Title: Cycloheximide for 12 hours versus untreated culture in early mouse embryos

Early mouse embryos were cultured for 12 hours with or without cycloheximide, which blocks protein synthesis. Because many maternal proteins are cleared as development proceeds, and some of that clearance needs newly made factors, the comparison shows both what is newly synthesized and what is normally removed.

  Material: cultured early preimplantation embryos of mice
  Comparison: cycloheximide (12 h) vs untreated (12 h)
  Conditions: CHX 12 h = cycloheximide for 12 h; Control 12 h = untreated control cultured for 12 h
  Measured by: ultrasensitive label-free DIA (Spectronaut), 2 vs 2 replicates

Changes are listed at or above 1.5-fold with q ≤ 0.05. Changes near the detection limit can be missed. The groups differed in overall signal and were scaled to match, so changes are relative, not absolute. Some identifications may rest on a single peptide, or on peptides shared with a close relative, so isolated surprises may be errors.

Of 4440 proteins tested, 37 were higher and 187 lower in “CHX 12 h” than in “Control 12 h”.

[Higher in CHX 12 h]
  Rbpms2 (RNA-binding protein with multiple splicing 2) [Q8VC52] — 8.9×, 2/2 agree
  Axl (Tyrosine-protein kinase receptor UFO) [Q00993] — 5.4×, 2/2 agree
  Igf2bp2 (Insulin-like growth factor 2 mRNA-binding protein 2) [Q5SF07] — 4.7×, 2/2 agree
  Eif4enif1 (Eukaryotic translation initiation factor 4E transporter) [Q9EST3] — 4.5×, 2/2 agree
  Iap (IgE-binding protein) [P03975] — 4.3×, 2/2 agree
  Zc2hc1a (Zinc finger C2HC domain-containing protein 1A) [Q8BJH1] — 4×, 2/2 agree
  Esrp2 (Epithelial splicing regulatory protein 2) [Q8K0G8] — 3.6×, 2/2 agree
  Cd36 (Platelet glycoprotein 4) [Q08857] — 3.4×, 2/2 agree
  Larp4b (La-related protein 4B) [Q6A0A2] — 3.1×, 2/2 agree
  Esrp1 (Epithelial splicing regulatory protein 1) [Q3US41] — 3×, 2/2 agree
  Cpeb1 (Cytoplasmic polyadenylation element-binding protein 1) [P70166] — 2.6×, 2/2 agree
  Cox7c (Cytochrome c oxidase subunit 7C, mitochondrial) [P17665] — 2.6×, 2/2 agree
  Cldn4 (Claudin-4) [O35054] — 2.5×, 2/2 agree
  Sec61b (Protein transport protein Sec61 subunit beta) [Q9CQS8] — 2.5×, 2/2 agree
  Vma21 (Vacuolar ATPase assembly integral membrane protein Vma21) [Q78T54] — 2.3×, 2/2 agree
  Tmc3 (Transmembrane channel-like protein 3) [Q7TQ69] — 2.3×, 2/2 agree
  Alg13 (UDP-N-acetylglucosamine transferase subunit ALG13) [Q9D8C3] — 2.3×, 2/2 agree
  Ptgfrn (Prostaglandin F2 receptor negative regulator) [Q9WV91] — 2.2×, 2/2 agree
  Zar1 (Zygote arrest protein 1) [Q80SU3] — 2.1×, 2/2 agree
  Elavl2 (ELAV-like protein 2) [Q60899] — 2.1×, 2/2 agree
  Cd55 (Complement decay-accelerating factor, GPI-anchored) [Q61475] — 2.1×, 2/2 agree
  Patl2 (Protein PAT1 homolog 2) [A2ARM1] — 2×, 2/2 agree
  Cstf2 (Cleavage stimulation factor subunit 2) [Q8BIQ5] — 2×, 2/2 agree
  Cimap1d (Protein CIMAP1D) [Q3TZ65] — 2×, 2/2 agree
  Atp5pf (ATP synthase peripheral stalk subunit F6, mitochondrial) [P97450] — 1.9×, 2/2 agree
  Mfge8 (Lactadherin) [P21956] — 1.8×, 2/2 agree
  Atp6v1f (V-type proton ATPase subunit F) [Q9D1K2] — 1.8×, 2/2 agree
  Nptn (Neuroplastin) [P97300] — 1.8×, 2/2 agree
  Entpd1 (Ectonucleoside triphosphate diphosphohydrolase 1) [P55772] — 1.8×, 2/2 agree
  Glo1 (Lactoylglutathione lyase) [Q9CPU0] — 1.8×, 2/2 agree
  Pfdn5 (Prefoldin subunit 5) [Q9WU28] — 1.7×, 2/2 agree
  Astl (Astacin-like metalloendopeptidase) [Q6HA09] — 1.7×, 2/2 agree
  Calm1 (Calmodulin-1) [P0DP26] — 1.7×, 2/2 agree
  Ada (Adenosine deaminase) [P03958] — 1.6×, 2/2 agree
  Nedd8 (Ubiquitin-like protein NEDD8) [P29595] — 1.6×, 2/2 agree
  Timm10 (Mitochondrial import inner membrane translocase subunit Tim10) [P62073] — 1.6×, 2/2 agree
  Dlgap4 (Disks large-associated protein 4) [B1AZP2] — 1.6×, 2/2 agree

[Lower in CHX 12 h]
  H1-3 (Histone H1.3) [P43277] — 19×, 2/2 agree
  Nol10 (Nucleolar protein 10) [Q5RJG1] — 17×, 2/2 agree
  Nkiras1 (NF-kappa-B inhibitor-interacting Ras-like protein 1) [Q8CEC5] — 12×, 2/2 agree
  Trim75 (Tripartite motif-containing protein 75) [Q3UWZ0] — 10×, 2/2 agree
  Cenpe (Centromere-associated protein E) [Q6RT24] — 9.2×, 2/2 agree
  Jup (Junction plakoglobin) [Q02257] — 8.1×, 2/2 agree
  Suz12 (Polycomb protein Suz12) [Q80U70] — 8×, 2/2 agree
  Ube2s (Ubiquitin-conjugating enzyme E2 S) [Q921J4] — 7.6×, 2/2 agree
  Aurka (Aurora kinase A) [P97477] — 6.9×, 2/2 agree
  Parp12 (Protein mono-ADP-ribosyltransferase PARP12) [Q8BZ20] — 6.9×, 2/2 agree
  Zfand5 (AN1-type zinc finger protein 5) [O88878] — 5.8×, 2/2 agree
  Klhl8 (Kelch-like protein 8) [P59280] — 5.1×, 2/2 agree
  Nccrp1 (F-box only protein 50) [G3X9C2] — 4.9×, 2/2 agree
  Psip1 (PC4 and SFRS1-interacting protein) [Q99JF8] — 4.7×, 2/2 agree
  Lrba (Lipopolysaccharide-responsive and beige-like anchor protein) [Q9ESE1] — 4.7×, 2/2 agree
  Raly (RNA-binding protein Raly) [Q64012] — 4.7×, 2/2 agree
  Dcaf7 (DDB1- and CUL4-associated factor 7) [P61963] — 4.5×, 2/2 agree
  Asap2 (Arf-GAP with SH3 domain, ANK repeat and PH domain-containing protein 2) [Q7SIG6] — 4.4×, 2/2 agree
  Zswim1 (Zinc finger SWIM domain-containing protein 1) [Q9CWV7] — 4.3×, 2/2 agree
  Gar1 (H/ACA ribonucleoprotein complex subunit 1) [Q9CY66] — 4.3×, 2/2 agree
  Rere (Arginine-glutamic acid dipeptide repeats protein) [Q80TZ9] — 4.2×, 2/2 agree
  Yap1 (Transcriptional coactivator YAP1) [P46938] — 4×, 2/2 agree
  Tpx2 (Targeting protein for Xklp2) [A2APB8] — 4×, 2/2 agree
  Znf706 (Zinc finger protein 706) [Q9D115] — 3.9×, 2/2 agree
  Talpid3 (Protein TALPID3) [E9PV87] — 3.9×, 2/2 agree
  Plk1 (Serine/threonine-protein kinase PLK1) [Q07832] — 3.8×, 2/2 agree
  Phf1 (PHD finger protein 1) [Q9Z1B8] — 3.8×, 2/2 agree
  Gatad2b (Transcriptional repressor p66-beta) [Q8VHR5] — 3.7×, 2/2 agree
  Ptbp1 (Polypyrimidine tract-binding protein 1) [P17225] — 3.7×, 2/2 agree
  Prc1 (Protein regulator of cytokinesis 1) [Q99K43] — 3.7×, 2/2 agree
  Tiparp (Protein mono-ADP-ribosyltransferase TIPARP) [Q8C1B2] — 3.7×, 2/2 agree
  Ankrd17 (Ankyrin repeat domain-containing protein 17) [Q99NH0] — 3.6×, 2/2 agree
  Mcm3ap (Germinal-center associated nuclear protein) [Q9WUU9] — 3.6×, 2/2 agree
  Bcl7c (B-cell CLL/lymphoma 7 protein family member C) [O08664] — 3.6×, 2/2 agree
  Btg4 (Protein BTG4) [O70552] — 3.5×, 2/2 agree
  Tet3 (Methylcytosine dioxygenase TET3) [Q8BG87] — 3.5×, 2/2 agree
  Ccndbp1 (Cyclin-D1-binding protein 1) [Q3TVC7] — 3.4×, 2/2 agree
  Gtse1 (G2 and S phase-expressed protein 1) [Q8R080] — 3.3×, 2/2 agree
  Hmces (Abasic site processing protein HMCES) [Q8R1M0] — 3.3×, 2/2 agree
  Dclk2 (Serine/threonine-protein kinase DCLK2) [Q6PGN3] — 3.3×, 2/2 agree
  Bik (Bcl-2-interacting killer) [O70337] — 3.1×, 2/2 agree
  Kif2c (Kinesin-like protein KIF2C) [Q922S8] — 3.1×, 2/2 agree
  Cttnbp2nl (CTTNBP2 N-terminal-like protein) [Q99LJ0] — 3.1×, 2/2 agree
  Nsmce3 (Non-structural maintenance of chromosomes element 3 homolog) [Q9CPR8] — 3×, 2/2 agree
  Accsl (Probable inactive 1-aminocyclopropane-1-carboxylate synthase-like protein 2) [Q3UX83] — 3×, 2/2 agree
  H1.8 (Histone H1.8) [Q8VIK3] — 3×, 2/2 agree
  Foxo3 (Forkhead box protein O3) [Q9WVH4] — 3×, 2/2 agree
  Crnkl1 (Crooked neck-like protein 1) [P63154] — 3×, 2/2 agree
  Tcl1b3 (Protein TCL1B3) [P56842] — 2.9×, 2/2 agree
  Smarca5 (SWI/SNF-related matrix-associated actin-dependent regulator of chromatin subfamily A member 5) [Q91ZW3] — 2.9×, 2/2 agree
  Chd4 (Chromodomain-helicase-DNA-binding protein 4) [Q6PDQ2] — 2.9×, 2/2 agree
  Btbd10 (BTB/POZ domain-containing protein 10) [Q80X66] — 2.9×, 2/2 agree
  Edrf1 (Erythroid differentiation-related factor 1) [Q6GQV7] — 2.8×, 2/2 agree
  Hells (Lymphocyte-specific helicase) [Q60848] — 2.8×, 2/2 agree
  Dsp (Desmoplakin) [E9Q557] — 2.8×, 2/2 agree
  Eed (Polycomb protein EED) [Q921E6] — 2.8×, 2/2 agree
  Tspyl4 (Testis-specific Y-encoded-like protein 4) [Q8VD63] — 2.8×, 2/2 agree
  Dusp14 (Dual specificity protein phosphatase 14) [Q9JLY7] — 2.8×, 2/2 agree
  Dek (Protein DEK) [Q7TNV0] — 2.7×, 2/2 agree
  Gtf2b (Transcription initiation factor IIB) [P62915] — 2.7×, 2/2 agree
  H4c1 (Histone H4) [P62806] — 2.6×, 2/2 agree
  Usp19 (Ubiquitin carboxyl-terminal hydrolase 19) [Q3UJD6] — 2.6×, 2/2 agree
  Fpgs (Folylpolyglutamate synthase, mitochondrial) [P48760] — 2.6×, 2/2 agree
  Rfpl4a (Ret finger protein-like 4A) [Q8VH31] — 2.6×, 2/2 agree
  Bmi1 (Polycomb complex protein BMI-1) [P25916] — 2.5×, 2/2 agree
  Cbx2 (Chromobox protein homolog 2) [P30658] — 2.5×, 2/2 agree
  Trip12 (E3 ubiquitin-protein ligase TRIP12) [G5E870] — 2.5×, 2/2 agree
  Smad3 (Mothers against decapentaplegic homolog 3) [Q8BUN5] — 2.5×, 2/2 agree
  Map4k5 (Mitogen-activated protein kinase kinase kinase kinase 5) [Q8BPM2] — 2.5×, 2/2 agree
  Kdm1b (Lysine-specific histone demethylase 1B) [Q8CIG3] — 2.5×, 2/2 agree
  Myef2 (Myelin expression factor 2) [Q8C854] — 2.5×, 2/2 agree
  Khdc1b (KH homology domain-containing protein 1B) [P0C7A0] — 2.5×, 2/2 agree
  Scyl2 (SCY1-like protein 2) [Q8CFE4] — 2.5×, 2/2 agree
  Trim11 (E3 ubiquitin-protein ligase TRIM11) [Q99PQ2] — 2.4×, 2/2 agree
  Rnf185 (E3 ubiquitin-protein ligase RNF185) [Q91YT2] — 2.4×, 2/2 agree
  Afap1l2 (Actin filament-associated protein 1-like 2) [Q5DTU0] — 2.4×, 2/2 agree
  Sptbn1 (Spectrin beta chain, non-erythrocytic 1) [Q62261] — 2.4×, 2/2 agree
  Ddx5 (Probable ATP-dependent RNA helicase DDX5) [Q61656] — 2.4×, 2/2 agree
  Mid1 (E3 ubiquitin-protein ligase Midline-1) [O70583] — 2.4×, 2/2 agree
  Ssu72 (RNA polymerase II subunit A C-terminal domain phosphatase SSU72) [Q9CY97] — 2.4×, 2/2 agree
  Pard3 (Partitioning defective 3 homolog) [Q99NH2] — 2.3×, 2/2 agree
  Ctnnb1 (Catenin beta-1) [Q02248] — 2.3×, 2/2 agree
  Myo1c (Unconventional myosin-Ic) [Q9WTI7] — 2.3×, 2/2 agree
  Kif23 (Kinesin-like protein KIF23) [E9Q5G3] — 2.3×, 2/2 agree
  Smu1 (WD40 repeat-containing protein SMU1) [Q3UKJ7] — 2.3×, 2/2 agree
  Atxn2l (Ataxin-2-like protein) [Q7TQH0] — 2.3×, 2/2 agree
  Ppp1r12a (Protein phosphatase 1 regulatory subunit 12A) [Q9DBR7] — 2.3×, 2/2 agree
  Trps1 (Zinc finger transcription factor Trps1) [Q925H1] — 2.3×, 2/2 agree
  Lrrc40 (Leucine-rich repeat-containing protein 40) [Q9CRC8] — 2.2×, 2/2 agree
  Pan3 (PAN2-PAN3 deadenylation complex subunit Pan3) [Q640Q5] — 2.2×, 2/2 agree
  Tcf20 (Transcription factor 20) [Q9EPQ8] — 2.2×, 2/2 agree
  Chek1 (Serine/threonine-protein kinase Chk1) [O35280] — 2.2×, 2/2 agree
  Pld1 (Phospholipase D1) [Q9Z280] — 2.2×, 2/2 agree
  Dsn1 (Kinetochore-associated protein DSN1 homolog) [Q9CYC5] — 2.2×, 2/2 agree
  Iqgap2 (Ras GTPase-activating-like protein IQGAP2) [Q3UQ44] — 2.2×, 2/2 agree
  Akirin2 (Akirin-2) [B1AXD8] — 2.1×, 2/2 agree
  Racgap1 (Rac GTPase-activating protein 1) [Q9WVM1] — 2.1×, 2/2 agree
  Usp28 (Ubiquitin carboxyl-terminal hydrolase 28) [Q5I043] — 2.1×, 2/2 agree
  H3c1 (Histone H3.1) [P68433] — 2.1×, 2/2 agree
  Stard13 (StAR-related lipid transfer protein 13) [Q923Q2] — 2.1×, 2/2 agree
  Wee2 (Wee1-like protein kinase 2) [Q66JT0] — 2×, 2/2 agree
  Slbp (Histone RNA hairpin-binding protein) [P97440] — 2×, 2/2 agree
  Bod1 (Biorientation of chromosomes in cell division protein 1) [Q5SQY2] — 2×, 2/2 agree
  Kif14 (Kinesin-like protein KIF14) [L0N7N1] — 2×, 2/2 agree
  Hnrnpu (Heterogeneous nuclear ribonucleoprotein U) [Q8VEK3] — 2×, 2/2 agree
  Dcp1a (mRNA-decapping enzyme 1A) [Q91YD3] — 2×, 2/2 agree
  Xrn2 (5'-3' exoribonuclease 2) [Q9DBR1] — 1.9×, 2/2 agree
  H2bc18 (Histone H2B type 2-B) [Q64525] — 1.9×, 2/2 agree
  Tbc1d15 (TBC1 domain family member 15) [Q9CXF4] — 1.9×, 2/2 agree
  Dnajb4 (DnaJ homolog subfamily B member 4) [Q9D832] — 1.9×, 2/2 agree
  Rbbp7 (Histone-binding protein RBBP7) [Q60973] — 1.9×, 2/2 agree
  Dicer1 (Endoribonuclease Dicer) [Q8R418] — 1.9×, 2/2 agree
  Rnf34 (E3 ubiquitin-protein ligase RNF34) [Q99KR6] — 1.8×, 2/2 agree
  Ireb2 (Iron-responsive element-binding protein 2) [Q811J3] — 1.8×, 2/2 agree
  Ern1 (Serine/threonine-protein kinase/endoribonuclease IRE1) [Q9EQY0] — 1.8×, 2/2 agree
  C2cd5 (C2 domain-containing protein 5) [Q7TPS5] — 1.8×, 2/2 agree
  Rhpn2 (Rhophilin-2) [Q8BWR8] — 1.8×, 2/2 agree
  Mtus1 (Microtubule-associated tumor suppressor 1 homolog) [Q5HZI1] — 1.8×, 2/2 agree
  Kif11 (Kinesin-like protein KIF11) [Q6P9P6] — 1.8×, 2/2 agree
  Hnrnpc (Heterogeneous nuclear ribonucleoproteins C1/C2) [Q9Z204] — 1.8×, 2/2 agree
  Cecr2 (Chromatin remodeling regulator CECR2) [E9Q2Z1] — 1.8×, 2/2 agree
  Pex13 (Peroxisomal membrane protein PEX13) [Q9D0K1] — 1.8×, 2/2 agree
  Tdrd1 (Tudor domain-containing protein 1) [Q99MV1] — 1.8×, 2/2 agree
  Birc6 (Dual E2 ubiquitin-conjugating enzyme/E3 ubiquitin-protein ligase BIRC6) [O88738] — 1.7×, 2/2 agree
  Rbm14 (RNA-binding protein 14) [Q8C2Q3] — 1.7×, 2/2 agree
  Dcun1d5 (DCN1-like protein 5) [Q9CXV9] — 1.7×, 2/2 agree
  Hmgcs1 (Hydroxymethylglutaryl-CoA synthase, cytoplasmic) [Q8JZK9] — 1.7×, 2/2 agree
  Larp4 (La-related protein 4) [Q8BWW4] — 1.7×, 2/2 agree
  Ddx3x (ATP-dependent RNA helicase DDX3X) [Q62167] — 1.6×, 2/2 agree
  Exoc1 (Exocyst complex component 1) [Q8R3S6] — 1.6×, 2/2 agree
  Dnaaf5 (Dynein axonemal assembly factor 5) [B9EJR8] — 1.6×, 2/2 agree
  Tcl1a (T-cell leukemia/lymphoma protein 1A) [P56280] — 1.6×, 2/2 agree
  Zbed3 (Zinc finger BED domain-containing protein 3) [Q9D0L1] — 1.6×, 2/2 agree
  Atl2 (Atlastin-2) [Q6PA06] — 1.6×, 2/2 agree
  Strn (Striatin) [O55106] — 1.6×, 2/2 agree
  Tbc1d1 (TBC1 domain family member 1) [Q60949] — 1.6×, 2/2 agree
  Ipo8 (Importin-8) [Q7TMY7] — 1.5×, 2/2 agree
  Farsb (Phenylalanine--tRNA ligase beta subunit) [Q9WUA2] — 1.5×, 2/2 agree

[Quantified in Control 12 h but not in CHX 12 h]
  Mios (GATOR2 complex protein MIOS) [Q8VE19] — 2/2 replicates
  Ring1 (E3 ubiquitin-protein ligase RING1) [O35730] — 2/2 replicates
  Ppp1r8 (Nuclear inhibitor of protein phosphatase 1) [Q8R3G1] — 2/2 replicates
  Gsdma (Gasdermin-A) [Q9EST1] — 2/2 replicates
  Kif9 (Kinesin-like protein KIF9) [Q9WV04] — 2/2 replicates
  Hp1bp3 (Heterochromatin protein 1-binding protein 3) [Q3TEA8] — 2/2 replicates
  Ccna2 (Cyclin-A2) [P51943] — 2/2 replicates
  Ubl5 (Ubiquitin-like protein 5) [Q9EPV8] — 2/2 replicates
  Fam199x (Protein FAM199X) [Q8K2D0] — 2/2 replicates
  Foxk1 (Forkhead box protein K1) [P42128] — 2/2 replicates
  Med27 (Mediator of RNA polymerase II transcription subunit 27) [Q9DB40] — 2/2 replicates
  Siah2 (E3 ubiquitin-protein ligase SIAH2) [Q06986] — 2/2 replicates
  Orc6 (Origin recognition complex subunit 6) [Q9WUJ8] — 2/2 replicates
  Sufu (Suppressor of fused homolog) [Q9Z0P7] — 2/2 replicates
  Usp37 (Ubiquitin carboxyl-terminal hydrolase 37) [Q8C0R0] — 2/2 replicates
  Cdca5 (Sororin) [Q9CPY3] — 2/2 replicates
  Cdk9 (Cyclin-dependent kinase 9) [Q99J95] — 2/2 replicates
  Prmt9 (Protein arginine N-methyltransferase 9) [Q3U3W5] — 2/2 replicates
  Med23 (Mediator of RNA polymerase II transcription subunit 23) [Q80YQ2] — 2/2 replicates
  Stk35 (Serine/threonine-protein kinase 35) [Q80ZW0] — 2/2 replicates
  Ccnb2 (G2/mitotic-specific cyclin-B2) [P30276] — 2/2 replicates
  Rbm44 (RNA-binding protein 44) [Q3V089] — 2/2 replicates
  Prickle1 (Prickle-like protein 1) [Q3U5C7] — 2/2 replicates
  Fdx1 (Adrenodoxin, mitochondrial) [P46656] — 2/2 replicates
  Suco (SUN domain-containing ossification factor) [Q8C341] — 2/2 replicates
  Rnf111 (E3 ubiquitin-protein ligase Arkadia) [Q99ML9] — 2/2 replicates
  Ppfia3 (Liprin-alpha-3) [P60469] — 2/2 replicates
  Gas2l3 (GAS2-like protein 3) [Q3UWW6] — 2/2 replicates
  Bmal1 (Basic helix-loop-helix ARNT-like protein 1) [Q9WTL8] — 2/2 replicates
  Arrb2 (Beta-arrestin-2) [Q91YI4] — 2/2 replicates
  Fnip1 (Folliculin-interacting protein 1) [Q68FD7] — 2/2 replicates
  Slc38a9 (Neutral amino acid transporter 9) [Q8BGD6] — 2/2 replicates
  Brdt (Bromodomain testis-specific protein) [Q91Y44] — 2/2 replicates
  Taf9b (Transcription initiation factor TFIID subunit 9B) [Q6NZA9] — 2/2 replicates
  Morf4l2 (Mortality factor 4-like protein 2) [Q9R0Q4] — 2/2 replicates
  Sgo2a (Shugoshin 2A) [Q7TSY8] — 2/2 replicates
  Dhx33 (ATP-dependent RNA helicase DHX33) [Q80VY9] — 2/2 replicates
  Fam193a (Protein FAM193A) [Q8CGI1] — 2/2 replicates
  Ngrn (Neugrin) [Q99KS2] — 2/2 replicates
  Usp38 (Ubiquitin carboxyl-terminal hydrolase 38) [Q8BW70] — 2/2 replicates
  Baz1b (Tyrosine-protein kinase BAZ1B) [Q9Z277] — 2/2 replicates
  Rimklb (Beta-citrylglutamate synthase B) [Q80WS1] — 2/2 replicates
  Phf6 (PHD finger protein 6) [Q9D4J7] — 2/2 replicates
  Cic (Protein capicua homolog) [Q924A2] — 2/2 replicates
  Fbxo43 (F-box only protein 43) [Q8CDI2] — 2/2 replicates
  Utp18 (U3 small nucleolar RNA-associated protein 18 homolog) [Q5SSI6] — 2/2 replicates
  S100a16 (Protein S100-A16) [Q9D708] — 2/2 replicates
  Rrn3 (RNA polymerase I-specific transcription initiation factor RRN3) [B2RS91] — 2/2 replicates
  Vrk3 (Serine/threonine-protein kinase VRK3) [Q8K3G5] — 2/2 replicates

Mitotic regulators (Plk1, Aurka, Cenpe, Tpx2, Kif11) and Cyclin-A2 fall or go undetected under cycloheximide. Oocyte-derived RNA-binding and translational-control proteins such as Zar1, Cpeb1, Patl2, Eif4enif1 and Rbpms2 are higher instead. That pattern fits a block on the normal clearance of maternal factors when new synthesis stops.